**ZK686.3 – Probable dolichyl-diphosphooligosaccharide--protein glycosyltransferase subunit 3, Caenorhabditis elegans**

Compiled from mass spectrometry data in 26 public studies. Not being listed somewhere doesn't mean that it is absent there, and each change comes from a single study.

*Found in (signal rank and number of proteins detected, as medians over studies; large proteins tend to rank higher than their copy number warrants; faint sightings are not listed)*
* whole animal  #820 of 5500 (2 studies, 790 to 860)
* adult worm  #550 of 2100 (1 study)
* young adult  #930 of 4900 (3 studies, 680 to 1500)
* whole body  #960 of 5200 (6 studies, 610 to 1100)
* L4 larva  #840 of 3800 (2 studies, 810 to 880)
* intestine  #680 of 2100 (1 study)
* gravid adult  #870 of 3400 (1 study)
* larva  #1100 of 3300 (1 study)
* gonad  #1100 of 2500 (1 study)
* whole organism  #1500 of 4500 (5 studies, 520 to 2000)
* dauer larva  #1500 of 3100 (1 study)

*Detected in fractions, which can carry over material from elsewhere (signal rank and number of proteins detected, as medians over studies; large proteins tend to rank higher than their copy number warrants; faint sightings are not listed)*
* L4 larva, mitochondria  #280 of 5900 (1 study)
* whole animal, polysomes  #580 of 2900 (1 study)
* whole animal, insoluble fraction  #840 of 3900 (1 study)

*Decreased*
* added Sip1 vs no added chaperone [soluble fraction of lysate from non-synchronized hsp-17 deletion Caenorhabditis elegans heated at 37 °C]: 1.9-fold (n=4)
* added Sip1 vs no added chaperone [insoluble fraction of lysate from non-synchronized hsp-17 deletion Caenorhabditis elegans heated at 37 °C]: 2-fold (n=4)

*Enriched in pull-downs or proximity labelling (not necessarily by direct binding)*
* Sip1 pull-down vs pre-immune serum control, at 20 °C [antiserum co-immunoprecipitations from lysate of mixed-stage Caenorhabditis elegans worms]: quantified only in Sip1 20 °C (n=3)
* SUTU-7::TurboID pull-down vs rab-3 promoter TurboID control pull-down [streptavidin pull-downs from whole-worm lysates of Caenorhabditis elegans]: 30-fold (n=3)
* SUTU-7::TurboID pull-down vs SEC-61.B TurboID control [streptavidin pull-downs of biotinylated proteins from whole L4/young adult Caenorhabditis elegans MP3 strain]: 3.6-fold (n=3)
* SUTU-7::TurboID pull-down in maco-1 mutant vs SEC-61.B TurboID control [streptavidin pull-downs of biotinylated proteins from whole L4/young adult Caenorhabditis elegans MP3 strain]: 5.2-fold (n=3)
* ENDU-2::EGFP pull-down vs control pull-down [anti-GFP immunoprecipitates from Caenorhabditis elegans animals]: quantified only in ENDU-2 IP (n=2)

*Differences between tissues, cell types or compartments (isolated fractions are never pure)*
* gonad vs intestine, single-worm tissue [Caenorhabditis elegans]: 2.5-fold lower (n=6)
* gonad vs intestine, tissue pooled from five worms [Caenorhabditis elegans]: 2.9-fold lower (n=4)